Glycine max LOC100795875 (Uncharacterized protein) [I1LPN7]

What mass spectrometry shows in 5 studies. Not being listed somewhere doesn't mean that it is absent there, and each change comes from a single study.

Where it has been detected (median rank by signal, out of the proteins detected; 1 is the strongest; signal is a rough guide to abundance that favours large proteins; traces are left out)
* root — no. 170 of 5500 (1 study)
* radicle — no. 140 of 3100 (1 study)
* tofu — no. 300 of 1300 (1 study)
* soy milk — no. 100 of 160 (1 study)
* tempeh (microbial community with Glycine max) — no. 270 of 1100 (1 study)
* leaf — no. 860 of 1900 (1 study)